PTPRA, Protein-tyrosine-phosphatase, Gallus gallus

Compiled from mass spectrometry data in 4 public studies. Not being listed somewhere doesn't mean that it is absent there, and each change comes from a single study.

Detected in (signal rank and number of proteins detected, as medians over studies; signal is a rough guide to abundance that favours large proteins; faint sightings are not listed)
  bursa of Fabricius (Gallus gallus with Reticuloendotheliosis virus) | rank 1600 of 5600 (1 study)
  brain | rank 1900 of 6300 (1 study)
  chondrogenic micromass culture | rank 2400 of 5900 (1 study)

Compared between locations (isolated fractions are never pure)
  migrasomes (collagen) vs cell body [Gallus gallus embryo cells]: 2.7x higher (n=3)